## Equus caballus NDUFS6, NADH dehydrogenase (ubiquinone) Fe-S protein 6, 13kDa (NADH-coenzyme Q reductase) [ENSECAP00000019093]

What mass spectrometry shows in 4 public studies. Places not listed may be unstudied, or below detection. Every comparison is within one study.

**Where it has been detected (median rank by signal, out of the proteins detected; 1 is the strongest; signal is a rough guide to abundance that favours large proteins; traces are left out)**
right ventricle — no. 280 of 4600 (1 study)
left ventricle — no. 290 of 3600 (2 studies, 270 to 310)
left atrium — no. 300 of 3100 (3 studies, 130 to 440)
right atrium — no. 350 of 3900 (2 studies, 320 to 370)
myofibroblasts — no. 2000 of 3200 (1 study)